## Diphosphomevalonate decarboxylase (OsJ_05052) in Oryza sativa

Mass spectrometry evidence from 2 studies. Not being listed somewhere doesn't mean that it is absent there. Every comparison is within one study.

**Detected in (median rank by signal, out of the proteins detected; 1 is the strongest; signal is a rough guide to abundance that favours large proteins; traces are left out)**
- leaf: rank 1200 of 7700 (2 studies, 960 to 1500)
- seed: rank 1700 of 6000 (1 study)

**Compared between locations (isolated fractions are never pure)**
- seed vs leaf, in Oryza sativa: 1.9x lower (n=3)